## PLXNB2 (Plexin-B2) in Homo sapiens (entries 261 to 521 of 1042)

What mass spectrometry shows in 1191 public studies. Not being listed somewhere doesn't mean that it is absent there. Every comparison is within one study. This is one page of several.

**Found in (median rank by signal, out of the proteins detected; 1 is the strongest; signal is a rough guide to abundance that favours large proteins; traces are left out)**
* SF188 cells | rank 1100 of 2800 (1 study)
* OE33 cells | rank 1400 of 4600 (2 studies, 1200 to 1700)
* C-28/I2 cells | rank 1300 of 3800 (1 study)
* liver spheroids | rank 1600 of 5900 (1 study)
* THP-1 macrophages | rank 1500 of 4800 (8 studies, middle half 840 to 1700)
* SK-N-SH cells | rank 1200 of 3300 (1 study)
* pancreas | rank 1700 of 6200 (3 studies, 1100 to 2500)
* iPSC-derived macrophages | rank 1800 of 7200 (2 studies)
* HFF-1 cells (Homo sapiens with Monkeypox virus) | rank 1200 of 3000 (1 study)
* fibroblasts | rank 1600 of 5700 (6 studies, 450 to 2300)
* cultured cancer cells | rank 1900 of 8300 (1 study)
* Ewing sarcoma cells | rank 1800 of 7300 (1 study)
* RS4;11 cells | rank 1600 of 5800 (1 study)
* uterine fluid | rank 1000 of 2400 (1 study)
* OCI-AML5 cells | rank 1600 of 5900 (1 study)
* intestine | rank 1100 of 2600 (1 study)
* UPMD2 cells | rank 1200 of 3200 (1 study)
* olfactory neuroepithelial cells | rank 1200 of 2900 (1 study)
* SK-OV-3 cells | rank 1300 of 3900 (5 studies, 920 to 1900)
* platelets | rank 1300 of 3500 (5 studies, 680 to 1600)
* neuroepithelial stem cells | rank 1200 of 3200 (1 study)
* olfactory bulb | rank 1200 of 3000 (2 studies, 1100 to 1300)
* A549 cells (Homo sapiens with Severe acute respiratory syndrome coronavirus 2) | rank 1500 of 4500 (3 studies, 1100 to 1500)
* Caco-2 cells | rank 1500 of 4900 (6 studies, 840 to 2700)
* HCT116 cells | rank 1600 of 5700 (28 studies, middle half 1300 to 2100)
* LP-1 cells | rank 2000 of 8100 (1 study)
* neural stem cells | rank 2000 of 8400 (2 studies, 1800 to 2200)
* OVCAR-3 cells | rank 2000 of 8700 (2 studies, 2000 to 2100)
* iPSC-derived cardiac cells | rank 1800 of 6800 (1 study)
* T2 cells | rank 1500 of 4700 (1 study)
* HK-2 cells | rank 1500 of 4600 (2 studies, 1400 to 1600)
* H441 cells | rank 1900 of 7600 (3 studies, 470 to 2200)
* Huh7 cells (Homo sapiens with Severe acute respiratory syndrome coronavirus 2) | rank 1700 of 5900 (2 studies, 1600 to 1800)
* skin fibroblasts | rank 1400 of 4100 (9 studies, middle half 930 to 1600)
* NP/inner annulus fibrosus | rank 700 of 990 (1 study)
* exocrine pancreas parenchyma | rank 1700 of 5900 (1 study)
* MDA-MB-231 cells | rank 1600 of 5000 (28 studies, middle half 1300 to 2300)
* Capan-2 cells | rank 1400 of 3700 (2 studies, 1300 to 1400)
* dental pulp stem cells | rank 1500 of 4400 (1 study)
* A549-ACE2 cells (Homo sapiens with Severe acute respiratory syndrome coronavirus 2) | rank 1700 of 6000 (2 studies, 760 to 2700)
* ovarian carcinoma | rank 1500 of 4400 (1 study)
* A549-ACE2 cells | rank 1700 of 6000 (2 studies, 680 to 2800)
* ovary | rank 1400 of 3600 (2 studies, 1100 to 1600)
* mammary xenograft tumor (Homo sapiens with Mus musculus) | rank 2000 of 8100 (1 study)
* patient-derived tumoroids | rank 1900 of 6600 (1 study)
* SW480 cells | rank 1900 of 6900 (7 studies, 860 to 3600)
* IMR-90 cells | rank 2000 of 7500 (1 study)
* pancreatic tumor epithelium | rank 1300 of 3200 (1 study)
* VL-17A cells | rank 1800 of 6100 (1 study)
* white matter | rank 1400 of 3600 (3 studies, 360 to 1600)
* LM3 cells | rank 1700 of 5300 (1 study)
* embryonic stem cells | rank 2100 of 8000 (4 studies, 1400 to 2500)
* cholangiocytes | rank 2000 of 7500 (1 study)
* MKN45 cells | rank 1100 of 2400 (1 study)
* HCT-15 cells | rank 1800 of 5900 (2 studies, 1600 to 1900)
* pancreatic β-like cell spheroids | rank 1100 of 2400 (1 study)
* cerebral organoids | rank 1800 of 6100 (7 studies, 780 to 2600)
* skin organoid epidermis | rank 2000 of 7100 (1 study)
* astrocytes | rank 1500 of 4000 (3 studies, 540 to 1700)
* monocytes (Homo sapiens with Zika virus) | rank 1300 of 2800 (1 study)
* pancreatic duct-like organoids | rank 1700 of 5200 (2 studies, 1500 to 1900)
* PEO1 cells | rank 1900 of 6300 (1 study)
* Hs 578T cells | rank 1800 of 5600 (2 studies, 820 to 2700)
* SiHa cells (Homo sapiens with Human papillomavirus type 16) | rank 1500 of 3900 (1 study)
* endothelial cells | rank 1600 of 4300 (1 study)
* thoracic aorta | rank 2000 of 6800 (1 study)
* pancreatic islets | rank 1800 of 5800 (2 studies, 1200 to 2400)
* mature monocyte-derived dendritic cells | rank 1500 of 3800 (1 study)
* monocyte-derived macrophages | rank 1600 of 4300 (9 studies, middle half 1000 to 2000)
* thyroid gland | rank 1500 of 4100 (2 studies, 1500 to 1600)
* HPAF-II cells | rank 1300 of 2700 (3 studies, 1100 to 1400)
* RH36 cells | rank 1600 of 4300 (1 study)
* A1847 cells | rank 1600 of 4400 (1 study)
* RCC4 cells | rank 1900 of 6300 (1 study)
* colon mucosa | rank 1500 of 3700 (4 studies, 1100 to 2000)
* UPMM2 cells | rank 1300 of 3000 (1 study)
* KGN cells | rank 1600 of 4100 (3 studies, 1500 to 2300)
* pancreatic stellate cells | rank 1600 of 4200 (1 study)
* DLD-1 cells | rank 1500 of 3800 (9 studies, middle half 1000 to 2100)
* HFF-1 cells | rank 1700 of 4700 (4 studies, 980 to 2400)
* SW1463 cells | rank 2300 of 8600 (1 study)
* right atrium | rank 1800 of 5200 (2 studies, 1300 to 2300)
* epidermis | rank 1200 of 2400 (2 studies, 1000 to 1400)
* UPMM3 cells | rank 1400 of 3200 (1 study)
* adipose-derived stem cells | rank 1400 of 3100 (1 study)
* H226 cells | rank 1400 of 3100 (1 study)
* meninges | rank 1300 of 2800 (2 studies, 960 to 1600)
* cultured adipocytes | rank 1900 of 6000 (1 study)
* bone marrow mesenchymal progenitor cells | rank 1500 of 3500 (1 study)
* HBEC3-KT cells | rank 1700 of 4600 (1 study)
* MDA-MB-435 cells | rank 1100 of 2000 (1 study)
* breast | rank 1600 of 4200 (4 studies, 1200 to 2300)
* epidermal keratinocytes | rank 1400 of 3400 (2 studies, 1300 to 1600)
* MIA PaCa-2 cells | rank 2000 of 6100 (7 studies, 1200 to 4200)
* amniotic fluid cells | rank 1000 of 1800 (3 studies, 630 to 1800)
* PL-21 cells | rank 1900 of 5700 (1 study)
* SK-N-SH cells (Homo sapiens with Japanese encephalitis virus) | rank 1400 of 3200 (1 study)
* SK-N-SH cells (Homo sapiens with West Nile virus) | rank 1400 of 3200 (1 study)
* RPE1 cells | rank 1600 of 3800 (4 studies, 1500 to 2300)
* Ewing sarcoma xenograft tumors (Homo sapiens with Mus musculus) | rank 1900 of 5600 (1 study)
* BT-474 cells | rank 1900 of 5800 (4 studies, 1700 to 3300)
* VCaP cells | rank 2000 of 6300 (2 studies, 1200 to 2800)
* HT-29 cells | rank 2100 of 7100 (6 studies, 500 to 2700)
* monocyte-derived mature dendritic cells | rank 1600 of 3900 (1 study)
* ME-1 cells | rank 1900 of 5800 (1 study)
* SEM cells | rank 2300 of 8100 (1 study)
* PSN1 cells | rank 2400 of 8900 (1 study)
* glioblastoma stem cells | rank 1400 of 2900 (2 studies, 840 to 1900)
* nasal epithelium ALI culture | rank 1700 of 4300 (1 study)
* CD34+ hematopoietic stem/progenitor cells | rank 2200 of 7000 (1 study)
* colorectal adenoma | rank 1900 of 5200 (2 studies, 1700 to 2000)
* subcutaneous adipose tissue | rank 1800 of 4800 (2 studies, 1600 to 2000)
* Flp-In T-REx 293 cells | rank 2400 of 8300 (1 study)
* adipocytes | rank 1600 of 3700 (2 studies, 1300 to 1900)
* HSC-6 cells | rank 1500 of 3200 (1 study)
* 786-O cells | rank 1200 of 2200 (1 study)
* ReN-derived astrocytes | rank 1300 of 2300 (1 study)
* thyroid | rank 1200 of 1900 (1 study)
* SH-SY5Y cells | rank 2300 of 7500 (12 studies, middle half 1900 to 3200)
* cultured breast cell line | rank 2200 of 6900 (1 study)
* 293T cells (Homo sapiens with Severe acute respiratory syndrome coronavirus 2) | rank 2300 of 7600 (1 study)
* 293T cells | rank 2300 of 7600 (1 study)
* OMM2.3 cells | rank 1500 of 3300 (1 study)
* intestinal organoid monolayers (Homo sapiens with microbial community) | rank 2100 of 6300 (1 study)
* T47D cells | rank 1800 of 4800 (7 studies, 1300 to 2500)
* THP-1 cells (Homo sapiens with Mycobacterium marinum) | rank 1500 of 3100 (1 study)
* low-grade serous ovarian cancer cells | rank 1500 of 3400 (1 study)
* A549 cells | rank 2100 of 6400 (25 studies, middle half 1600 to 2500)
* jejunal enteroids | rank 2200 of 6700 (1 study)
* AML blasts | rank 2000 of 5800 (2 studies, 1700 to 2300)
* A549 cells (Homo sapiens with Influenza B virus) | rank 1900 of 5300 (1 study)
* podocytes | rank 1400 of 2900 (1 study)
* monocytes | rank 1400 of 2900 (4 studies, 770 to 1800)
* heart left ventricle | rank 2200 of 6800 (2 studies, 1500 to 2900)
* HepG2 cells | rank 2100 of 6200 (19 studies, middle half 1400 to 2600)
* KM12C cells | rank 2200 of 6800 (1 study)
* stem cell-derived islets | rank 1800 of 4700 (1 study)
* ventricular zone | rank 1400 of 2600 (1 study)
* MUTZ-3 cells | rank 1700 of 4200 (1 study)
* LS174T cells | rank 2100 of 6000 (1 study)
* MCF10A cells | rank 2100 of 6000 (8 studies, middle half 2000 to 2400)
* NB1 cells | rank 2500 of 8300 (2 studies, 1300 to 3600)
* AMO-1 cells | rank 1900 of 5300 (1 study)
* dermis | rank 1400 of 2500 (2 studies, 1100 to 1600)
* cerebral cortex | rank 2000 of 5500 (5 studies, 940 to 2600)
* IGROV1 cells | rank 2000 of 5200 (1 study)
* 92-1 cells | rank 1500 of 2900 (1 study)
* NUGC-4 cells | rank 1300 of 2300 (1 study)
* nasal epithelium ALI culture (Homo sapiens with Severe acute respiratory syndrome coronavirus 2) | rank 1800 of 4300 (1 study)
* intermediate monocytes | rank 1700 of 4100 (1 study)
* iPSC-derived podocytes | rank 1600 of 3400 (1 study)
* carotid atherosclerotic plaque | rank 1800 of 4400 (1 study)
* peripheral blood leukemia cells | rank 2100 of 5600 (3 studies, 1700 to 2300)
* U-87 MG cells | rank 2300 of 7400 (3 studies, 1600 to 4000)
* OVCAR-8 cells | rank 2200 of 6300 (2 studies, 630 to 3700)
* hippocampal graft (Homo sapiens with Mus musculus) | rank 2400 of 7600 (1 study)
* HepAD38 cells | rank 1800 of 4400 (1 study)
* cardiac fibroblasts | rank 1600 of 3200 (2 studies, 1300 to 1800)
* dermal microvascular endothelial cells | rank 2300 of 6700 (2 studies, 2100 to 2400)
* breast tumor | rank 1800 of 4400 (6 studies, 1100 to 2000)
* colon | rank 1800 of 4400 (7 studies, 370 to 2300)
* myoblasts | rank 1600 of 3400 (1 study)
* HPNE cells | rank 1900 of 4900 (1 study)
* muscle-tendon tissue | rank 1500 of 3000 (1 study)
* SK-N-SH cells (Homo sapiens with Severe acute respiratory syndrome coronavirus 2) | rank 1900 of 4600 (1 study)
* glomerulus | rank 1200 of 1900 (3 studies, 870 to 1700)
* ocular surface | rank 1100 of 1600 (1 study)
* infrarenal aorta | rank 1300 of 2300 (1 study)
* BxPC-3 cells | rank 1600 of 3300 (3 studies, 950 to 1600)
* Merkel cell carcinoma xenograft tumor (Homo sapiens with Mus musculus) | rank 2900 of 11000 (1 study)
* cerebellum | rank 1700 of 3700 (5 studies, 930 to 2600)
* neural progenitor cells | rank 2400 of 7300 (3 studies, 2000 to 3400)
* BT12 cells | rank 1400 of 2400 (1 study)
* MCF-7 cells | rank 2300 of 6500 (18 studies, middle half 1800 to 3200)
* liver metastasis | rank 2400 of 7000 (1 study)
* myotubes | rank 1400 of 2500 (3 studies, 1300 to 2400)
* myoblasts (Homo sapiens with Zika virus) | rank 1600 of 3300 (1 study)
* cytotrophoblast progenitor cells | rank 1500 of 2900 (1 study)
* iPSC-derived cardiomyocytes | rank 2200 of 6100 (6 studies, 1300 to 3000)
* RKO cells | rank 2300 of 6500 (6 studies, 1500 to 4100)
* brown adipocytes | rank 1600 of 3100 (1 study)
* 451Lu cells | rank 1800 of 4000 (1 study)
* bronchoalveolar lavage fluid | rank 1300 of 2000 (3 studies, 500 to 2700)
* MV4-11 cells | rank 2300 of 6300 (6 studies, 370 to 3200)
* WI-38 cells | rank 1400 of 2500 (1 study)
* intrahepatic cholangiocarcinoma cell lines | rank 1500 of 2700 (1 study)
* melanoma | rank 2500 of 7300 (3 studies, 1500 to 2500)
* trophectoderm-like cells | rank 2700 of 8600 (1 study)
* glioma stem cells | rank 2400 of 7000 (3 studies, 1800 to 2800)
* CuFi-5 cells | rank 1800 of 3700 (1 study)
* colon submucosa/wall | rank 1600 of 3000 (1 study)
* CD4+CCR6+ T cells | rank 2100 of 5000 (1 study)
* NIH:OVCAR-3 cells | rank 2100 of 4900 (1 study)
* MDA-MB-231-LM2 cells | rank 2200 of 5600 (1 study)
* 22Rv1 cells | rank 2100 of 5200 (7 studies, 1200 to 3200)
* circulating osteoprogenitor cells | rank 1600 of 2900 (1 study)
* HEK293 cells | rank 2400 of 6800 (37 studies, middle half 1800 to 3000)
* kidney organoids | rank 1800 of 3800 (2 studies, 1500 to 2200)
* A431/CCKBR cells | rank 1800 of 3500 (1 study)
* cardiac organoids | rank 2200 of 5200 (2 studies, 1900 to 2400)
* tear fluid | rank 1700 of 3200 (2 studies, 1400 to 1900)
* A549 cells (Homo sapiens with Influenza A virus) | rank 2500 of 7100 (4 studies, 940 to 3000)
* RD cells | rank 2600 of 7700 (2 studies, 1800 to 3400)
* MOLM-13 cells | rank 2600 of 7600 (2 studies, 1500 to 3800)
* cortical plate | rank 1500 of 2600 (1 study)
* frontal lobe | rank 1600 of 3000 (1 study)
* HL-60 cells | rank 2300 of 5700 (3 studies, 1500 to 2300)
* hESC-derived organoids | rank 2600 of 7200 (1 study)
* hepatocytes | rank 2100 of 4600 (4 studies, 1800 to 2300)
* liver sinusoidal endothelial cells | rank 2500 of 6800 (1 study)
* H1944 cells | rank 1600 of 2700 (1 study)
* PC-3 cells | rank 2300 of 5800 (10 studies, middle half 2000 to 3300)
* femoral artery | rank 1800 of 3600 (1 study)
* SCC61 cells | rank 1800 of 3300 (1 study)
* keratinocytes | rank 2000 of 4200 (4 studies, 150 to 3000)
* telencephalic organoids | rank 2400 of 5900 (1 study)
* N/TERT keratinocytes | rank 2100 of 4700 (1 study)
* urine | rank 1400 of 2100 (4 studies, 690 to 1700)
* HEK293 Flp-In cells | rank 2800 of 8400 (1 study)
* SCC-25 cells | rank 1800 of 3300 (1 study)
* glioblastoma tumor | rank 1700 of 3100 (1 study)
* colorectal tumor | rank 2200 of 5100 (4 studies, 1800 to 2500)
* CaOV3 cells | rank 2200 of 5000 (1 study)
* pancreatic ductal adenocarcinoma xenograft (Homo sapiens with Mus musculus) | rank 1600 of 2800 (1 study)
* KURAMOCHI cells | rank 2200 of 5100 (1 study)
* aortic valve | rank 1900 of 3800 (1 study)
* SK-N-BE(2) cells | rank 2500 of 6600 (2 studies, 1900 to 3100)
* HMy2.C1R cells | rank 2700 of 7700 (1 study)
* WaGa cells (Homo sapiens with Merkel cell polyomavirus) | rank 2000 of 4200 (1 study)
* SQ20B cells | rank 1800 of 3200 (1 study)
* brainstem | rank 2000 of 4000 (1 study)
* AML cells | rank 2400 of 6000 (3 studies, 1400 to 2900)
* bone marrow plasma cells | rank 2100 of 4400 (2 studies, 1800 to 2300)
* SK-N-BE(2) cells (Homo sapiens with Human alphaherpesvirus 3) | rank 2300 of 5600 (1 study)
* AGS cells | rank 2300 of 5300 (3 studies, 1800 to 3100)
* KM12SM cells | rank 2600 of 6700 (1 study)
* HFF cells infected with parasites (Toxoplasma gondii with Homo sapiens) | rank 2000 of 4000 (1 study)
* Hs 766T cells | rank 1600 of 2700 (1 study)
* diffuse intrinsic pontine glioma cells | rank 1800 of 3300 (1 study)
* primary hepatocytes | rank 2300 of 5400 (2 studies, 2100 to 2600)
* hepatocyte spheroids | rank 1900 of 3700 (1 study)
* anterior lens capsule | rank 2300 of 5500 (1 study)
* NLF cells | rank 1900 of 3600 (1 study)
* left ventricle myocardium | rank 1700 of 2800 (1 study)
* pheochromocytoma cells | rank 1900 of 3600 (1 study)
* MO3.13 cells | rank 1800 of 3200 (1 study)
* BE(2)-C cells | rank 2400 of 5400 (2 studies, 2000 to 2800)
* tonsil | rank 2300 of 5000 (1 study)
* head and neck squamous cell carcinoma tumor | rank 3100 of 9200 (1 study)
* adrenal gland | rank 2700 of 6900 (2 studies, 1900 to 3500)
* visceral adipose tissue | rank 1600 of 2500 (1 study)
* SW620 cells | rank 2700 of 6800 (3 studies, 2000 to 3400)
* esophageal epithelium | rank 1600 of 2500 (1 study)
* sonicate fluid | rank 1700 of 2700 (1 study)
* carotid artery | rank 1500 of 2200 (1 study)
* articular chondrocytes | rank 2800 of 7200 (1 study)
* JSQ-3 cells | rank 1900 of 3300 (1 study)
* hTERT-BJ-5ta fibroblasts | rank 1600 of 2300 (1 study)
* left atrium | rank 2400 of 5300 (1 study)
* olfactory mucosa | rank 1900 of 3300 (1 study)
* motor cortex | rank 1800 of 3000 (1 study)